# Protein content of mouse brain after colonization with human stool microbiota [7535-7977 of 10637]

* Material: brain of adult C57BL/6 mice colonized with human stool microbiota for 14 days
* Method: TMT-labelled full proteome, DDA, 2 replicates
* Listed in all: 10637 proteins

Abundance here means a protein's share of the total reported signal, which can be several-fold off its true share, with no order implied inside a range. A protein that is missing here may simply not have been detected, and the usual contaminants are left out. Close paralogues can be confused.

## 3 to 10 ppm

| symbol | protein |
| --- | --- |
| 0610012G03Rik | RIKEN cDNA 0610012G03 gene |
| Aasdhppt | L-aminoadipate-semialdehyde dehydrogenase-phosphopantetheinyl transferase |
| Aatf | Protein AATF |
| Abcc10 | ATP-binding cassette sub-family C member 10 |
| Abhd17a | Alpha/beta hydrolase domain-containing protein 17A |
| Abi3 | ABI gene family member 3 |
| Acbd7 | Acyl-CoA-binding domain-containing protein 7 |
| Actr5 | Actin-related protein 5 |
| Adam15 | Disintegrin and metalloproteinase domain-containing protein 15 |
| Alas2 | 5-aminolevulinate synthase, erythroid-specific, mitochondrial |
| Aldh3a1 | Aldehyde dehydrogenase, dimeric NADP-preferring |
| Alg14 | UDP-N-acetylglucosamine transferase subunit ALG14 |
| Alkbh3 | Alpha-ketoglutarate-dependent dioxygenase alkB homolog 3 |
| Alkbh6 | Probable RNA/DNA demethylase ALKBH6 |
| Alkbh7 | Alpha-ketoglutarate-dependent dioxygenase alkB homolog 7, mitochondrial |
| Alox12 | Polyunsaturated fatty acid lipoxygenase ALOX12 |
| Ambra1 | Activating molecule in BECN1-regulated autophagy protein 1 |
| Amd2 | S-adenosylmethionine decarboxylase proenzyme 2 |
| Angptl3 | Angiopoietin-related protein 3 |
| Ankrd24 | Ankyrin repeat domain-containing protein 24 |
| Ap1m2 | AP-1 complex subunit mu-2 |
| Apon | Apolipoprotein N |
| Arg2 | Arginase-2, mitochondrial |
| Arhgap45 | Rho GTPase-activating protein 45 |
| Arhgef15 | Rho guanine nucleotide exchange factor 15 |
| Arhgef37 | Rho guanine nucleotide exchange factor 37 |
| Arl2bp | ADP-ribosylation factor-like protein 2-binding protein |
| Arl6ip1 | ADP-ribosylation factor-like protein 6-interacting protein 1 |
| Asb6 | Ankyrin repeat and SOCS box protein 6 |
| Asf1a | Histone chaperone ASF1A |
| Atg101 | Autophagy-related protein 101 |
| Atg13 | Autophagy-related protein 13 |
| Atm | Serine-protein kinase ATM |
| Atpsckmt | ATP synthase subunit C lysine N-methyltransferase |
| Auts2 | Autism susceptibility gene 2 protein homolog |
| B3gat3 | Galactosylgalactosylxylosylprotein 3-beta-glucuronosyltransferase 3 |
| B630019K06Rik | RIKEN cDNA B630019K06 gene |
| Baz2a | Bromodomain adjacent to zinc finger domain protein 2A |
| Bbx | HMG box transcription factor BBX |
| BC034090 | cDNA sequence BC034090 |
| Bcl6 | B-cell lymphoma 6 protein homolog |
| Bcl9l | B-cell CLL/lymphoma 9-like protein |
| Bloc1s4 | Biogenesis of lysosome-related organelles complex 1 subunit 4 |
| Bloc1s6 | Biogenesis of lysosome-related organelles complex 1 subunit 6 |
| Bmp1 | Bone morphogenetic protein 1 |
| Bmpr1a | Bone morphogenetic protein receptor type-1A |
| Borcs6 | BLOC-1-related complex subunit 6 |
| Brix1 | Ribosome biogenesis protein BRX1 homolog |
| Bspry | B box and SPRY domain-containing protein |
| C1qbp | Complement component 1 Q subcomponent-binding protein, mitochondrial |
| C1rl | Complement C1r subcomponent-like protein |
| C1s1 | Complement C1s-1 subcomponent |
| C4bpa | C4b-binding protein |
| Cacna1g | Voltage-dependent T-type calcium channel subunit alpha |
| Camkmt | Calmodulin-lysine N-methyltransferase |
| Casd1 | N-acetylneuraminate (7)9-O-acetyltransferase |
| Casp9 | Caspase-9 |
| Cblb | E3 ubiquitin-protein ligase CBL-B |
| Cbx6 | Chromobox protein homolog 6 |
| Cby1 | Protein chibby homolog 1 |
| Ccdc149 | Coiled-coil domain-containing 149 |
| Ccnl1 | Cyclin-L1 |
| Ccser1 | Serine-rich coiled-coil domain-containing protein 1 |
| Cd55 | Complement decay-accelerating factor, GPI-anchored |
| Cd74 | H-2 class II histocompatibility antigen gamma chain |
| Cdh12 | Cadherin-12 |
| Cdh15 | Cadherin-15 |
| Cdh20 | Cadherin-20 |
| Cebpzos | Protein CEBPZOS |
| Cep120 | Centrosomal protein of 120 kDa |
| Cfap20 | Cilia- and flagella-associated protein 20 |
| Chchd4 | Mitochondrial intermembrane space import and assembly protein 40 |
| Chpf2 | Hexosyltransferase |
| Cib1 | Calcium and integrin-binding protein 1 |
| Cibar1 | CBY1-interacting BAR domain-containing protein 1 |
| Cideb | Lipid transferase CIDEB |
| Clca3a1 | Calcium-activated chloride channel regulator 3A-1 |
| Cldn10 | Claudin-10 |
| Clock | Circadian locomoter output cycles protein kaput |
| Clstn2 | Calsyntenin-2 |
| Cmc2 | COX assembly mitochondrial protein 2 homolog |
| Cnbp | CCHC-type zinc finger nucleic acid binding protein |
| Coil | Coilin |
| Col5a1 | Collagen alpha-1(V) chain |
| Commd6 | COMM domain-containing protein 6 |
| Ctdsp1 | Carboxy-terminal domain RNA polymerase II polypeptide A small phosphatase 1 |
| Ctss | Cathepsin S |
| Cyp39a1 | 24-hydroxycholesterol 7-alpha-hydroxylase |
| Dab1 | Disabled homolog 1 |
| Dach1 | Dachshund homolog 1 |
| Dapk2 | Death-associated protein kinase 2 |
| Dck | Deoxycytidine kinase |
| Dcp2 | m7GpppN-mRNA hydrolase |
| Dcun1d3 | DCN1-like protein 3 |
| Ddx25 | ATP-dependent RNA helicase DDX25 |
| Ddx28 | Probable ATP-dependent RNA helicase DDX28 |
| Ddx31 | ATP-dependent DNA helicase DDX31 |
| Ddx51 | ATP-dependent RNA helicase DDX51 |
| Ddx59 | Probable ATP-dependent RNA helicase DDX59 |
| Depdc7 | DEP domain-containing protein 7 |
| Dhx58 | ATP-dependent RNA helicase DHX58 |
| Dlc1 | Rho GTPase-activating protein 7 |
| Dnaaf10 | Dynein axonemal assembly factor 10 |
| Dnttip1 | Deoxynucleotidyltransferase terminal-interacting protein 1 |
| Dph6 | Diphthine--ammonia ligase |
| Dph7 | Diphthine methyltransferase |
| Dpm3 | Dolichol-phosphate mannosyltransferase subunit 3 |
| Dsc2 | Desmocollin-2 |
| Ehbp1l1 | EH domain-binding protein 1-like protein 1 |
| Ehmt1 | Histone-lysine N-methyltransferase EHMT1 |
| Eif2ak3 | Eukaryotic translation initiation factor 2-alpha kinase 3 |
| Ell | RNA polymerase II elongation factor ELL |
| Ep300 | Histone acetyltransferase p300 |
| Epb41l4b | Band 4.1-like protein 4B |
| Ephb4 | Ephrin type-B receptor 4 |
| Ercc5 | DNA excision repair protein ERCC-5 |
| Esam | Endothelial cell-selective adhesion molecule |
| Ess2 | Splicing factor ESS-2 homolog |
| Etv6 | Transcription factor ETV6 |
| Ezh1 | Histone-lysine N-methyltransferase EZH1 |
| Fam76b | Protein FAM76B |
| Fam8a1 | Family with sequence similarity 8, member A1 |
| Fcer1g | High affinity immunoglobulin epsilon receptor subunit gamma |
| Fhip2b | FHF complex subunit HOOK-interacting protein 2B |
| Fhod3 | FH1/FH2 domain-containing protein 3 |
| Fibcd1 | Fibrinogen C domain-containing protein 1 |
| Filip1l | Filamin A-interacting protein 1-like |
| Fkrp | Ribitol 5-phosphate transferase FKRP |
| Fnbp4 | Formin-binding protein 4 |
| Fnip1 | Folliculin-interacting protein 1 |
| Fnta | Protein farnesyltransferase/geranylgeranyltransferase type-1 subunit alpha |
| Foxo3 | Forkhead box protein O3 |
| Frmd4b | FERM domain-containing protein 4B |
| Frmd5 | FERM domain-containing protein 5 |
| Frs3 | Fibroblast growth factor receptor substrate 3 |
| Gabrg1 | Gamma-aminobutyric acid receptor subunit gamma-1 |
| Galnt17 | Polypeptide N-acetylgalactosaminyltransferase 17 |
| Gfod2 | Glucose-fructose oxidoreductase domain-containing protein 2 |
| Gla | Alpha-galactosidase A |
| Glb1l2 | Beta-galactosidase-1-like protein 2 |
| Glce | D-glucuronyl C5-epimerase |
| Gm4756 | Predicted gene 4756 |
| GOLGA7B | Golgin subfamily A member 7B |
| Gorab | RAB6-interacting golgin |
| Gpatch11 | G patch domain-containing protein 11 |
| Gpr89 | Golgi pH regulator |
| Gprc5a | Retinoic acid-induced protein 3 |
| Gpx7 | Glutathione peroxidase 7 |
| Grk5 | G protein-coupled receptor kinase 5 |
| Grtp1 | Growth hormone-regulated TBC protein 1 |
| Gskip | GSK3B-interacting protein |
| Gtf2h2 | General transcription factor IIH subunit 2 |
| Gtf2h3 | General transcription factor IIH subunit 3 |
| Gtf2h4 | General transcription factor IIH subunit 4 |
| Gtpbp8 | GTP-binding protein 8 |
| Guca2b | Guanylate cyclase activator 2B |
| Hbb-y | Hemoglobin subunit epsilon-Y2 |
| Heatr6 | HEAT repeat-containing protein 6 |
| Heca | Hdc homolog, cell cycle regulator |
| Hemk2 | Methyltransferase HEMK2 |
| Hmgxb4 | HMG box domain-containing 4 |
| Hmox1 | Heme oxygenase 1 |
| Hps6 | BLOC-2 complex member HPS6 |
| Hrh1 | Histamine H1 receptor |
| Hs2st1 | Heparan sulfate 2-O-sulfotransferase 1 |
| Hsf1 | Heat shock factor protein 1 |
| Hspa1l | Heat shock 70 kDa protein 1-like |
| Hspb8 | Heat shock protein beta-8 |
| Hspbap1 | HSPB1-associated protein 1 |
| Iffo1 | Non-homologous end joining factor IFFO1 |
| Ifi35 | Interferon-induced 35 kDa protein homolog |
| Ifit2 | Interferon-induced protein with tetratricopeptide repeats 2 |
| Ift88 | Intraflagellar transport protein 88 homolog |
| Igfbp2 | Insulin-like growth factor-binding protein 2 |
| Ighg2c | Immunoglobulin heavy constant gamma 2C |
| Ighv4-1 | Immunoglobulin heavy variable 4-1 |
| Il33 | Interleukin-33 |
| Irag1 | Inositol 1,4,5-triphosphate receptor associated 1 |
| Jund | Transcription factor JunD |
| Kat5 | Histone acetyltransferase KAT5 |
| Kbtbd3 | Kelch repeat and BTB domain-containing protein 3 |
| Kcnip3 | Calsenilin |
| Kctd13 | BTB/POZ domain-containing adapter for CUL3-mediated RhoA degradation protein 1 |
| Kctd17 | Potassium channel tetramerisation domain-containing 17 |
| Kiaa0232 | Uncharacterized protein KIAA0232 |
| Kiaa2013 | Uncharacterized protein KIAA2013 |
| Kxd1 | KxDL motif-containing protein 1 |
| Larp1b | La ribonucleoprotein 1B |
| Ldb1 | LIM domain-binding protein 1 |
| Lhfpl3 | LHFPL tetraspan subfamily member 3 protein |
| Lrfn3 | Leucine-rich repeat and fibronectin type-III domain-containing protein 3 |
| Lrfn5 | Leucine-rich repeat and fibronectin type-III domain-containing protein 5 |
| Lrrc19 | Leucine-rich repeat-containing protein 19 |
| Lrrc58 | Leucine-rich repeat-containing protein 58 |
| Lurap1l | Leucine rich adaptor protein 1-like |
| Mad2l1bp | MAD2L1-binding protein |
| Magix | PDZ domain-containing protein MAGIX |
| Map3k11 | Mitogen-activated protein kinase kinase kinase 11 |
| Map3k15 | Mitogen-activated protein kinase kinase kinase 15 |
| Mapk8ip2 | C-Jun-amino-terminal kinase-interacting protein 2 |
| Mapkapk3 | MAP kinase-activated protein kinase 3 |
| Masp2 | Mannan-binding lectin serine protease 2 |
| Matn2 | Matrilin-2 |
| Mau2 | MAU2 chromatid cohesion factor homolog |
| Mbtd1 | MBT domain-containing protein 1 |
| Mcl1 | Induced myeloid leukemia cell differentiation protein Mcl-1 homolog |
| Mcm2 | DNA replication licensing factor MCM2 |
| Mcm3 | DNA replication licensing factor MCM3 |
| Mcm4 | DNA replication licensing factor MCM4 |
| Mcpt4 | Mast cell protease 4 |
| Med6 | Mediator of RNA polymerase II transcription subunit 6 |
| Metap1d | Methionine aminopeptidase 1D, mitochondrial |
| Mettl1 | tRNA (guanine-N(7)-)-methyltransferase |
| Mfsd1 | Lysosomal dipeptide transporter MFSD1 |
| Mfsd10 | Major facilitator superfamily domain-containing protein 10 |
| Mkrn1 | E3 ubiquitin-protein ligase makorin-1 |
| Mmtag2 | Multiple myeloma tumor-associated protein 2 homolog |
| Morf4l2 | Mortality factor 4-like protein 2 |
| Mphosph10 | U3 small nucleolar ribonucleoprotein protein MPP10 |
| Mrm1 | rRNA methyltransferase 1, mitochondrial |
| Mrpl52 | Large ribosomal subunit protein mL52 |
| Msr1 | Macrophage scavenger receptor types I and II |
| Mthfd2 | Bifunctional methylenetetrahydrofolate dehydrogenase/cyclohydrolase, mitochondrial |
| Mthfr | Methylenetetrahydrofolate reductase (NADPH) |
| Mtrf1 | Peptide chain release factor 1, mitochondrial |
| Mtrr | Methionine synthase reductase |
| Mxra8 | Matrix remodeling-associated protein 8 |
| Myct1 | Myc target protein 1 |
| Myl11 | Myosin regulatory light chain 11 |
| Myl12b | Myosin regulatory light chain 12B |
| Myo1f | Unconventional myosin-If |
| Myrip | Rab effector MyRIP |
| Naa12 | N-terminal amino-acid N(alpha)-acetyltransferase NatA |
| Nde1 | Nuclear distribution protein nudE homolog 1 |
| Ndfip1 | NEDD4 family-interacting protein 1 |
| Ndn | Necdin |
| Necab3 | N-terminal EF-hand calcium-binding protein 3 |
| Neu3 | Sialidase-3 |
| Nfatc1 | Nuclear factor of activated T-cells, cytoplasmic 1 |
| Nfyb | Nuclear transcription factor Y subunit beta |
| Noc3l | Nucleolar complex protein 3 homolog |
| Nom1 | Nucleolar MIF4G domain-containing protein 1 |
| Notch1 | Neurogenic locus notch homolog protein 1 |
| Nphp1 | Nephrocystin-1 |
| Npm3 | Nucleoplasmin-3 |
| Npnt | Nephronectin |
| Nr1d1 | Nuclear receptor subfamily 1 group D member 1 |
| Nsd2 | Histone-lysine N-methyltransferase NSD2 |
| Nt5dc2 | 5'-nucleotidase domain-containing 2 |
| Nubp1 | Cytosolic Fe-S cluster assembly factor NUBP1 |
| Nudt17 | m7GpppN-mRNA hydrolase NUDT17 |
| Obp1a | Odorant-binding protein 1a |
| Ogfod2 | 2-oxoglutarate and iron-dependent oxygenase domain-containing protein 2 |
| Orai1 | Calcium release-activated calcium channel protein 1 |
| Osgepl1 | tRNA N6-adenosine threonylcarbamoyltransferase, mitochondrial |
| Ostc | Oligosaccharyltransferase complex subunit OSTC |
| Oxld1 | Oxidoreductase-like domain-containing protein 1 |
| P2rx4 | P2X purinoceptor 4 |
| P4htm | Transmembrane prolyl 4-hydroxylase |
| Pan3 | PAN2-PAN3 deadenylation complex subunit Pan3 |
| Paqr8 | Membrane progestin receptor beta |
| Pbp2 | Phosphatidylethanolamine-binding protein 2 |
| Pcdhga7 | Protocadherin gamma subfamily A, 7 |
| Pcdhgb6 | Protocadherin gamma B6 |
| Pcyt1b | Choline-phosphate cytidylyltransferase B |
| Pde7a | High affinity 3',5'-cyclic-AMP phosphodiesterase 7A |
| Pdgfra | Platelet-derived growth factor receptor alpha |
| Pdyn | Proenkephalin-B |
| Pdzrn3 | E3 ubiquitin-protein ligase PDZRN3 |
| Per1 | Period circadian protein homolog 1 |
| Pex2 | Peroxisome biogenesis factor 2 |
| Pex39 | Peroxisomal biogenesis factor 39 |
| Pfkfb3 | 6-phosphofructo-2-kinase/fructose-2, 6-biphosphatase 3 splice variant 2 |
| Phc2 | Polyhomeotic-like protein 2 |
| Phf1 | PHD finger protein 1 |
| Phf10 | PHD finger protein 10 |
| Phf20l1 | PHD finger protein 20-like protein 1 |
| Phlda3 | Pleckstrin homology-like domain family A member 3 |
| Phykpl | 5-phosphohydroxy-L-lysine phospho-lyase |
| Pias1 | E3 SUMO-protein ligase PIAS1 |
| Pias4 | E3 SUMO-protein ligase PIAS4 |
| Pigq | Phosphatidylinositol N-acetylglucosaminyltransferase subunit Q |
| Pin1rt1 | Peptidyl-prolyl cis-trans isomerase |
| Plekhf1 | Pleckstrin homology domain-containing family F member 1 |
| Plin5 | Perilipin-5 |
| Plpp1 | Phospholipid phosphatase 1 |
| Plscr1 | Phospholipid scramblase 1 |
| Plscr2 | Phospholipid scramblase 2 |
| Plscr4 | Phospholipid scramblase 4 |
| Pno1 | RNA-binding protein PNO1 |
| Polr2j | DNA-directed RNA polymerase II subunit RPB11 |
| Ppp1r14a | Protein phosphatase 1 regulatory subunit 14A |
| Ppp4r3b | Serine/threonine-protein phosphatase 4 regulatory subunit 3B |
| Prdm2 | PR domain-containing 2, with ZNF domain |
| Prkch | Protein kinase C eta type |
| Prkcq | Protein kinase C theta type |
| Prr12 | Proline-rich protein 12 |
| Pstk | L-seryl-tRNA(Sec) kinase |
| Pth1r | Parathyroid hormone/parathyroid hormone-related peptide receptor |
| Ptpn21 | Tyrosine-protein phosphatase non-receptor type 21 |
| Ptprb | Receptor-type tyrosine-protein phosphatase beta |
| Pttg1ip | Pituitary tumor-transforming gene 1 protein-interacting protein |
| Pusl1 | tRNA pseudouridine synthase-like 1 |
| Pvr | Poliovirus receptor |
| Pxdc1 | PX domain-containing protein 1 |
| Q8K207 | Uncharacterized protein C1orf21 homolog |
| Q9CQ90 | Uncharacterized protein C9orf85 homolog |
| Qtrt2 | Queuine tRNA-ribosyltransferase accessory subunit 2 |
| Rab40c | Ras-related protein Rab-40C |
| Rabac1 | Prenylated Rab acceptor protein 1 |
| Rcl1 | RNA 3'-terminal phosphate cyclase-like protein |
| Rcor1 | REST corepressor 1 |
| Rdh10 | Retinol dehydrogenase 10 |
| Rel | Proto-oncogene c-Rel |
| Rere | Arginine-glutamic acid dipeptide repeats protein |
| Retreg3 | Reticulophagy regulator 3 |
| Rfc3 | Replication factor C subunit 3 |
| Rfc5 | Replication factor C subunit 5 |
| Rfx3 | Transcription factor RFX3 |
| Riok2 | Serine/threonine-protein kinase RIO2 |
| Ripor2 | Rho family-interacting cell polarization regulator 2 |
| Rnasel | 2-5A-dependent ribonuclease |
| Rnf5 | E3 ubiquitin-protein ligase RNF5 |
| Rnft2 | RING finger and transmembrane domain-containing protein 2 |
| Rpp30 | Ribonuclease P protein subunit p30 |
| Rpusd4 | Pseudouridylate synthase RPUSD4, mitochondrial |
| Rrp1b | Ribosomal RNA processing protein 1 homolog B |
| Rtl8c | Cxx1c protein |
| Rundc1 | RUN domain-containing protein 1 |
| Rwdd2b | RWD domain-containing protein 2B |
| Saa4 | Serum amyloid A-4 protein |
| Scarb1 | Scavenger receptor class B member 1 |
| Scoc | Short coiled-coil protein |
| Sdhaf3 | Succinate dehydrogenase assembly factor 3, mitochondrial |
| Sec14l3 | SEC14-like 3 (S. cerevisiae) |
| Serinc3 | Serine incorporator 3 |
| Sgce | Epsilon-sarcoglycan |
| Sgsh | Heparan N-sulfatase |
| Sh2d4a | SH2 domain-containing protein 4A |
| Slc13a2 | Solute carrier family 13 member 2 |
| Slc16a10 | Monocarboxylate transporter 10 |
| Slc29a2 | Equilibrative nucleoside transporter 2 |
| Slc35d1 | Nucleotide sugar transporter SLC35D1 |
| Slc39a8 | Metal cation symporter ZIP8 |
| Slc66a2 | Solute carrier family 66 member 2 |
| Slc6a20b | Sodium- and chloride-dependent transporter XTRP3B |
| Slc9a2 | Sodium/hydrogen exchanger 2 |
| Slco1c1 | Solute carrier organic anion transporter family member 1C1 |
| Slco2a1 | Solute carrier organic anion transporter family member 2A1 |
| Slco3a1 | Solute carrier organic anion transporter family member 3A1 |
| Slitrk2 | SLIT and NTRK-like protein 2 |
| Slx9 | Ribosome biogenesis protein SLX9 homolog |
| Smoc1 | SPARC-related modular calcium-binding protein 1 |
| Smyd2 | N-lysine methyltransferase SMYD2 |
| Snrnp35 | U11/U12 small nuclear ribonucleoprotein 35 kDa protein |
| Soat1 | Sterol O-acyltransferase 1 |
| Sobp | Sine oculis-binding protein homolog |
| Sowaha | Ankyrin repeat domain-containing protein SOWAHA |
| Sox10 | Transcription factor SOX-10 |
| Sp3 | Transcription factor Sp3 |
| Spryd3 | SPRY domain-containing 3 |
| Spty2d1 | Protein SPT2 homolog |
| Ss18 | Protein SSXT |
| St3gal1 | CMP-N-acetylneuraminate-beta-galactosamide-alpha-2,3-sialyltransferase 1 |
| St6gal1 | Beta-galactoside alpha-2,6-sialyltransferase 1 |
| St6galnac2 | Alpha-N-acetylgalactosaminide alpha-2,6-sialyltransferase 2 |
| St8sia1 | Alpha-N-acetylneuraminide alpha-2,8-sialyltransferase |
| Stap2 | Signal-transducing adaptor protein 2 |
| Stat5a | Signal transducer and activator of transcription 5A |
| Stk16 | Serine/threonine-protein kinase 16 |
| Stox2 | Storkhead-box protein 2 |
| Sulf1 | Extracellular sulfatase Sulf-1 |
| Sumf2 | Inactive C-alpha-formylglycine-generating enzyme 2 |
| Surf2 | Surfeit locus protein 2 |
| Susd5 | Sushi domain-containing 5 |
| Tab3 | TGF-beta-activated kinase 1 and MAP3K7-binding protein 3 |
| Tada1 | Transcriptional adapter 1 |
| Taf2 | Transcription initiation factor TFIID subunit 2 |
| Taf5 | Transcription initiation factor TFIID subunit 5 |
| Tarbp2 | RISC-loading complex subunit TARBP2 |
| Tbc1d25 | TBC1 domain family member 25 |
| Tbc1d7 | TBC1 domain family member 7 |
| Tceal1 | Transcription elongation factor A protein-like 1 |
| Tead1 | Transcriptional enhancer factor TEF-1 |
| Tef | Thyrotroph embryonic factor |
| Telo2 | Telomere length regulation protein TEL2 homolog |
| Tent4b | Terminal nucleotidyltransferase 4B |
| Tfb2m | Dimethyladenosine transferase 2, mitochondrial |
| Timp2 | Metalloproteinase inhibitor 2 |
| Tk2 | Thymidine kinase 2, mitochondrial |
| Tlcd4 | TLC domain-containing protein 4 |
| Tlr3 | Toll-like receptor 3 |
| Tma16 | Translation machinery-associated protein 16 |
| Tmco4 | Transmembrane and coiled-coil domain-containing protein 4 |
| Tmed11 | Transmembrane emp24 domain-containing protein 11 |
| Tmed3 | Transmembrane emp24 domain-containing protein 3 |
| Tmem102 | Transmembrane protein 102 |
| Tmem120a | Transmembrane protein 120A |
| Tmem176b | Transmembrane protein 176B |
| Tmem19 | Transmembrane protein 19 |
| Tmem230 | Transmembrane protein 230 |
| Tmem41a | Transmembrane protein 41A |
| Tmem51 | Transmembrane protein 51 |
| Tmem62 | Transmembrane protein 62 |
| Tmub2 | Transmembrane and ubiquitin-like domain-containing protein 2 |
| Togaram1 | TOG array regulator of axonemal microtubules protein 1 |
| Top1mt | DNA topoisomerase I, mitochondrial |
| Tpgs2 | Tubulin polyglutamylase complex subunit 2 |
| Tpk1 | Thiamine pyrophosphokinase 1 |
| Trim13 | E3 ubiquitin-protein ligase TRIM13 |
| Trim37 | E3 ubiquitin-protein ligase TRIM37 |
| Trmt61a | tRNA (adenine(58)-N(1))-methyltransferase catalytic subunit TRMT61A |
| Trpc3 | Short transient receptor potential channel 3 |
| Trpc4ap | Short transient receptor potential channel 4-associated protein |
| Trub2 | Pseudouridylate synthase TRUB2, mitochondrial |
| Tsc22d3 | TSC22 domain family protein 3 |
| Ttc9c | Tetratricopeptide repeat protein 9C |
| Txndc15 | Thioredoxin domain-containing protein 15 |
| Txndc16 | Thioredoxin domain-containing protein 16 |
| Txnl4a | Thioredoxin-like protein 4A |
| Ubr7 | Putative E3 ubiquitin-protein ligase UBR7 |
| Ubtd2 | Ubiquitin domain-containing protein 2 |
| Unkl | Putative E3 ubiquitin-protein ligase UNKL |
| Usb1 | U6 snRNA phosphodiesterase 1 |
| Usf1 | Upstream stimulatory factor 1 |
| Usp22 | Ubiquitin carboxyl-terminal hydrolase 22 |
| Usp53 | Ubiquitin carboxyl-terminal hydrolase 53 |
| Vnn1 | Pantetheinase |
| Vrk2 | Serine/threonine-protein kinase VRK2 |
| Vsir | V-type immunoglobulin domain-containing suppressor of T-cell activation |
| Wdcp | WD repeat and coiled-coil-containing protein |
| Wdr72 | WD repeat-containing protein 72 |
| Whamm | WASP homolog-associated protein with actin, membranes and microtubules |
| Xpc | DNA repair protein complementing XP-C cells homolog |
| Yjefn3 | YjeF N-terminal domain-containing protein 3 |
| Zbtb7a | Zinc finger and BTB domain-containing protein 7A |
| Zc3h12c | Probable ribonuclease ZC3H12C |
| Zdbf2 | DBF4-type zinc finger-containing protein 2 homolog |
| Zfand6 | AN1-type zinc finger protein 6 |
| Zfyve27 | Protrudin |
| Zgpat | Zinc finger CCCH-type with G patch domain-containing protein |
| Znf143 | Zinc finger protein 143 |
| Znf536 | Zinc finger protein 536 |